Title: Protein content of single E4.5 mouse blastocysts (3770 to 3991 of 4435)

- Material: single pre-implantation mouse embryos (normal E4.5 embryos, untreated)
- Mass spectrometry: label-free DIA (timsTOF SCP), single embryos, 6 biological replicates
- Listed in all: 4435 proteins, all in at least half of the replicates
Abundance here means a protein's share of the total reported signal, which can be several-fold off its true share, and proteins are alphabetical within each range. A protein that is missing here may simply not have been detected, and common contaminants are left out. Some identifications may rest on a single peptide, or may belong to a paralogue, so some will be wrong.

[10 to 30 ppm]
- 8030474K03Rik RIKEN cDNA 8030474K03 gene [E9Q4Y8]
- Abcc4 ATP-binding cassette sub-family C member 4 [E9Q236]
- Acp3 Prostatic acid phosphatase [Q8CE08]
- Acsl6 Long-chain-fatty-acid--CoA ligase 6 [Q91WC3]
- Acss2 Acetyl-coenzyme A synthetase, cytoplasmic [Q9QXG4]
- Actr6 Actin-related protein 6 [Q9D864]
- Adgre5 Adhesion G protein-coupled receptor E5 [Q9Z0M6]
- Adgrl2 Adhesion G protein-coupled receptor L2 [Q8JZZ7]
- Agrn Agrin [A2ASQ1]
- Akr1c13 Aldo-keto reductase family 1 member C13 [Q8VC28]
- Alkbh3 Alpha-ketoglutarate-dependent dioxygenase alkB homolog 3 [Q8K1E6]
- Ankfy1 Rabankyrin-5 [Q810B6]
- Ano7 Anoctamin-7 [Q14AT5]
- Anxa1 Annexin A1 [P10107]
- Anxa9 Annexin A9 [Q9JHQ0]
- Ap1s1 AP-1 complex subunit sigma-1A [P61967]
- Armc8 Armadillo repeat-containing protein 8 [Q9DBR3]
- As3mt Arsenite methyltransferase [Q91WU5]
- Asap2 Arf-GAP with SH3 domain, ANK repeat and PH domain-containing protein 2 [Q7SIG6]
- Atg16l1 Autophagy-related protein 16-1 [Q8C0J2]
- Atp6v0a1 V-type proton ATPase 116 kDa subunit a 1 [Q9Z1G4]
- Atpaf1 ATP synthase mitochondrial F1 complex assembly factor 1 [Q811I0]
- Atxn1 Ataxin-1 [P54254]
- Bcr Breakpoint cluster region protein [Q6PAJ1]
- Bet1 BET1 homolog [O35623]
- Brd1 Bromodomain-containing protein 1 [G5E8P1]
- Brwd1 Bromodomain and WD repeat-containing protein 1 [Q921C3]
- Ca2 Carbonic anhydrase 2 [P00920]
- Cactin Splicing factor Cactin [Q9CS00]
- Calb1 Calbindin [P12658]
- Caskin1 Caskin-1 [Q6P9K8]
- Caskin2 Caskin-2 [Q8VHK1]
- Cdk12 Cyclin-dependent kinase 12 [Q14AX6]
- Cdkal1 Threonylcarbamoyladenosine tRNA methylthiotransferase [Q91WE6]
- Cdt1 DNA replication factor Cdt1 [Q8R4E9]
- Cenpv Centromere protein V [Q9CXS4]
- Cep170 Centrosomal protein of 170 kDa [Q6A065]
- Cln6 Ceroid-lipofuscinosis, neuronal 6 [D6RE34]
- Coq8b Atypical kinase COQ8B, mitochondrial [Q566J8]
- Cpne8 Copine-8 [Q9DC53]
- Cpt1a Carnitine O-palmitoyltransferase 1, liver isoform [P97742]
- Crebbp Histone lysine acetyltransferase CREBBP [P45481]
- Crnkl1 Crooked neck-like protein 1 [P63154]
- Csad Cysteine sulfinic acid decarboxylase [Q9DBE0]
- Cul2 Cullin-2 [Q9D4H8]
- Cyrib CYFIP-related Rac1 interactor B [Q921M7]
- D2hgdh D-2-hydroxyglutarate dehydrogenase, mitochondrial [Q8CIM3]
- Dcaf13 DDB1- and CUL4-associated factor 13 [Q6PAC3]
- Ddx54 ATP-dependent RNA helicase DDX54 [Q8K4L0]
- Dennd1a DENN domain-containing protein 1A [Q8K382]
- Dnaaf10 Dynein axonemal assembly factor 10 [Q8BGF3]
- Dtd2 D-aminoacyl-tRNA deacylase 2 [Q8BHA3]
- Dus2 tRNA-dihydrouridine(20) synthase [NAD(P)+]-like [Q9D7B1]
- Dusp12 Dual specificity protein phosphatase 12 [Q9D0T2]
- Eci2 Enoyl-CoA delta isomerase 2 [Q9WUR2]
- Eef1akmt2 EEF1A lysine methyltransferase 2 [Q9D853]
- Eif3m Eukaryotic translation initiation factor 3 subunit M [Q99JX4]
- Emc3 ER membrane protein complex subunit 3 [Q99KI3]
- Ephx2 Bifunctional epoxide hydrolase 2 [P34914]
- Fam118a Protein FAM118A [Q91YN1]
- Fam169a Soluble lamin-associated protein of 75 kDa [Q5XG69]
- Fbxl20 F-box/LRR-repeat protein 20 [Q9CZV8]
- Fbxo15 F-box only protein 15 [Q9QZN0]
- Fgd4 FYVE, RhoGEF and PH domain-containing protein 4 [Q91ZT5]
- Foxo3 Forkhead box protein O3 [Q9WVH4]
- Gata6 Transcription factor GATA-6 [Q61169]
- Gba1 Lysosomal acid glucosylceramidase [P17439]
- Gjb3 Gap junction beta-3 protein [P28231]
- Gm9 Predicted gene 9 [Q3UKW5]
- Gpr107 Protein GPR107 [Q8BUV8]
- Gtf3c5 General transcription factor 3C polypeptide 5 [Q8R2T8]
- H1f10 H1 histone family, member X [Q80ZM5]
- Haus1 HAUS augmin-like complex subunit 1 [Q8BHX1]
- Hdac6 Protein deacetylase HDAC6 [Q9Z2V5]
- Hip1r Huntingtin-interacting protein 1-related protein [Q9JKY5]
- Hlcs Biotin--protein ligase [Q920N2]
- Hmbox1 Homeobox-containing protein 1 [Q8BJA3]
- Hmgxb4 High mobility group protein 2-like 1 [Q80Y32]
- Hsd17b7 3-keto-steroid reductase/17-beta-hydroxysteroid dehydrogenase 7 [O88736]
- Hyi Putative hydroxypyruvate isomerase [Q8R1F5]
- Iba57 Iron-sulfur cluster assembly factor IBA57, mitochondrial [Q8CAK1]
- Ice2 Little elongation complex subunit 2 [Q3UZ18]
- Inip SOSS complex subunit C [Q3TXT3]
- Inppl1 Phosphatidylinositol 3,4,5-trisphosphate 5-phosphatase 2 [Q6P549]
- Ints8 Integrator complex subunit 8 [Q80V86]
- Iqsec1 IQ motif and Sec7 domain 1 [A0A1D5RM83]
- Junb Transcription factor JunB [P09450]
- Kif23 Kinesin-like protein KIF23 [E9Q5G3]
- Kirrel1 Kin of IRRE-like protein 1 [Q80W68]
- Klc2 Kinesin light chain 2 [O88448]
- Klhdc4 Kelch domain-containing protein 4 [Q921I2]
- Ldah Lipid droplet-associated hydrolase [Q8BVA5]
- Lias Lipoyl synthase, mitochondrial [Q99M04]
- Lrrc8d Volume-regulated anion channel subunit LRRC8D [Q8BGR2]
- Lzts2 Leucine zipper putative tumor suppressor 2 [Q91YU6]
- Maff Transcription factor MafF [O54791]
- Mark2 Serine/threonine-protein kinase MARK2 [Q05512]
- Mavs Mitochondrial antiviral-signaling protein [Q8VCF0]
- Mcat Malonyl-CoA-acyl carrier protein transacylase, mitochondrial [Q8R3F5]
- Med6 Mediator of RNA polymerase II transcription subunit 6 [Q921D4]
- Mff Mitochondrial fission factor [Q6PCP5]
- Micu1 Calcium uptake protein 1, mitochondrial [Q8VCX5]
- Mios GATOR2 complex protein MIOS [Q8VE19]
- Mms19 MMS19 nucleotide excision repair protein homolog [Q9D071]
- Mmtag2 Multiple myeloma tumor-associated protein 2 homolog [Q99LX5]
- Mrps24 Small ribosomal subunit protein uS3m [Q9CQV5]
- Mrps36 Mitochondrial ribosomal protein S36 [Q9D6T9]
- Mrrf Ribosome-recycling factor, mitochondrial [Q9D6S7]
- N4bp2l2 NEDD4-binding protein 2-like 2 [Q8JZS6]
- Naa12 N-terminal amino-acid N(alpha)-acetyltransferase NatA [Q9CQX6]
- Nae1 NEDD8-activating enzyme E1 regulatory subunit [Q8VBW6]
- Nccrp1 F-box only protein 50 [G3X9C2]
- Ndufaf4 NADH dehydrogenase [ubiquinone] 1 alpha subcomplex assembly factor 4 [Q9D1H6]
- Nelfb Negative elongation factor B [A0A5H1ZRL3]
- Nhlrc3 NHL repeat-containing protein 3 [Q8CCH2]
- Nhp2 H/ACA ribonucleoprotein complex subunit 2 [Q9CRB2]
- Nkrf NF-kappa-B-repressing factor [Q8BY02]
- Nle1 Notchless protein homolog 1 [Q8VEJ4]
- Nptn Neuroplastin [P97300]
- Nsmce4a Non-structural maintenance of chromosomes element 4 [G3XA30]
- Nudt8 Mitochondrial coenzyme A diphosphatase NUDT8 [Q9CR24]
- Nup188 Nucleoporin NUP188 [Q6ZQH8]
- Opa3 Optic atrophy 3 protein homolog [Q505D7]
- Otulin Ubiquitin thioesterase otulin [Q3UCV8]
- Pak1 Serine/threonine-protein kinase PAK 1 [O88643]
- Pak6 Serine/threonine-protein kinase PAK 6 [Q3ULB5]
- Pank2 Pantothenate kinase 2, mitochondrial [Q7M753]
- Pds5b Sister chromatid cohesion protein PDS5 homolog B [Q4VA53]
- Pex1 Peroxisomal ATPase PEX1 [Q5BL07]
- Pkn2 Serine/threonine-protein kinase N2 [Q8BWW9]
- Pkp4 Plakophilin-4 [Q68FH0]
- Plekhd1 Pleckstrin homology domain-containing family D member 1 [B2RPU2]
- Plin2 Perilipin-2 [P43883]
- Pls1 Plastin-1 [Q3V0K9]
- Polr3f DNA-directed RNA polymerase III subunit RPC6 [Q921X6]
- Polr3h DNA-directed RNA polymerase III subunit RPC8 [Q9D2C6]
- Ppcdc Phosphopantothenoylcysteine decarboxylase [Q8BZB2]
- Pphln1 Periphilin-1 [Q8K2H1]
- Ppp1r11 E3 ubiquitin-protein ligase PPP1R11 [Q8K1L5]
- Ppt1 Palmitoyl-protein thioesterase 1 [O88531]
- Prdm2 PR domain zinc finger protein 2 [A2A7B5]
- Psmg4 Proteasome assembly chaperone 4 [P0C7N9]
- Ptpmt1 Phosphatidylglycerophosphatase and protein-tyrosine phosphatase 1 [Q66GT5]
- Ptrhd1 Putative peptidyl-tRNA hydrolase PTRHD1 [D3Z4S3]
- Racgap1 Rac GTPase-activating protein 1 [Q9WVM1]
- Rbbp9 Serine hydrolase RBBP9 [O88851]
- Rbm12b2 RNA-binding protein 12B-B [Q66JV4]
- Rbm44 RNA-binding protein 44 [Q3V089]
- Rbmx2 RNA-binding motif protein, X-linked 2 [Q8R0F5]
- Rcn2 Reticulocalbin-2 [Q8BP92]
- Rcor2 REST corepressor 2 [Q8C796]
- Reps2 RalBP1-associated Eps domain-containing protein 2 [Q80XA6]
- Rfx1 MHC class II regulatory factor RFX1 [P48377]
- Rhoc Rho-related GTP-binding protein RhoC [Q62159]
- Rhox5 Homeobox protein Rhox5 [P52651]
- Rpe Ribulose-phosphate 3-epimerase [Q8VEE0]
- Rpp38 Ribonuclease P protein subunit p38 [Q80UU2]
- Rtf2 Replication termination factor 2 [Q99K95]
- Rufy1 RUN and FYVE domain-containing protein 1 [Q8BIJ7]
- Selenos Selenoprotein S [Q9BCZ4]
- Sgsh Heparan N-sulfatase [Q9EQ08]
- Shoc2 Leucine-rich repeat protein SHOC-2 [O88520]
- Slc30a9 Proton-coupled zinc antiporter SLC30A9, mitochondrial [Q5IRJ6]
- Slc38a2 Sodium-coupled neutral amino acid symporter 2 [Q8CFE6]
- Slc4a2 Anion exchange protein 2 [P13808]
- Smad1 Mothers against decapentaplegic homolog 1 [P70340]
- Smc1b Structural maintenance of chromosomes protein 1B [Q920F6]
- Smpd1 Sphingomyelin phosphodiesterase [Q04519]
- Smpdl3b Acid sphingomyelinase-like phosphodiesterase 3b [P58242]
- Snapin SNARE-associated protein Snapin [Q9Z266]
- Sox17 Transcription factor SOX-17 [Q61473]
- Spata7 Spermatogenesis-associated protein 7 homolog [Q80VP2]
- Spc25 Kinetochore protein Spc25 [Q3UA16]
- Srgap2 SLIT-ROBO Rho GTPase-activating protein 2 [Q91Z67]
- Ssna1 Microtubule nucleation factor SSNA1 [Q9JJ94]
- Stau1 Double-stranded RNA-binding protein Staufen homolog 1 [Q9Z108]
- Stk26/Stk25 Serine/threonine-protein kinase 26 [Q99JT2]
- Stk38 Serine/threonine-protein kinase 38 [Q91VJ4]
- Stk4 Serine/threonine-protein kinase 4 [Q9JI11]
- Taf4 TATA-box binding protein associated factor 4 [A0A2I3BPN6]
- Taf5 Transcription initiation factor TFIID subunit 5 [Q8C092]
- Tbpl2 TATA box-binding protein-like 2 [Q6SJ95]
- Tdp1 Tyrosyl-DNA phosphodiesterase 1 [Q8BJ37]
- Tecr Very-long-chain enoyl-CoA reductase [Q9CY27]
- Tet2 Methylcytosine dioxygenase TET2 [Q4JK59]
- Tgs1 Trimethylguanosine synthase [Q923W1]
- Them4 Acyl-coenzyme A thioesterase THEM4 [Q3UUI3]
- Tmx1 Thioredoxin-related transmembrane protein 1 [Q8VBT0]
- Tom1l1 TOM1-like protein 1 [Q923U0]
- Tor1a Torsin-1A [Q9ER39]
- Tor2a Torsin-2A [Q8R1J9]
- Trit1 tRNA dimethylallyltransferase [Q80UN9]
- Trmt11 tRNA (guanine(10)-N(2))-methyltransferase TRMT11 [Q9CWH5]
- Trub1 Pseudouridylate synthase TRUB1 [Q8C0D0]
- Ttc28 Tetratricopeptide repeat protein 28 [Q80XJ3]
- Tyro3 Tyrosine-protein kinase receptor TYRO3 [P55144]
- Uaca Uveal autoantigen with coiled-coil domains and ankyrin repeats [Q8CGB3]
- Ube2h Ubiquitin-conjugating enzyme E2 H [P62257]
- Ube2o (E3-independent) E2 ubiquitin-conjugating enzyme UBE2O [Q6ZPJ3]
- Ubr5 E3 ubiquitin-protein ligase UBR5 [Q80TP3]
- Uhrf1 E3 ubiquitin-protein ligase UHRF1 [Q8VDF2]
- Urod Uroporphyrinogen decarboxylase [P70697]
- Usp24 Ubiquitin carboxyl-terminal hydrolase 24 [B1AY13]
- Utp6 U3 small nucleolar RNA-associated protein 6 homolog [Q8VCY6]
- Vamp2 Vesicle-associated membrane protein 2 [P63044]
- Vamp7 Vesicle-associated membrane protein 7 [P70280]
- Vcpip1 Deubiquitinating protein VCPIP1 [Q8CDG3]
- Vps26b Vacuolar protein sorting-associated protein 26B [Q8C0E2]
- Vps45 Vacuolar protein sorting-associated protein 45 [P97390]
- Vrk3 Serine/threonine-protein kinase VRK3 [Q8K3G5]
- Vwa8 von Willebrand factor A domain-containing protein 8 [Q8CC88]
- Wdfy1 WD repeat and FYVE domain-containing protein 1 [E9Q4P1]
- Wdr83 WD repeat domain-containing protein 83 [Q9DAJ4]
- Wipf2 WAS/WASL-interacting protein family member 2 [Q6PEV3]
- Xpo5 Exportin-5 [Q924C1]
- Xpo7 Exportin-7 [Q9EPK7]
- Yipf3 Protein YIPF3 [Q3UDR8]
- Zcrb1 Zinc finger CCHC-type and RNA-binding motif-containing protein 1 [Q9CZ96]
- Znf219 Zinc finger protein 219 [Q6IQX8]
- Znf281 Zinc finger protein 281 [Q99LI5]
- Znf592 Zinc finger protein 592 [Q8BHZ4]
- Znf655 Zinc finger protein 655 [Q9CZP3]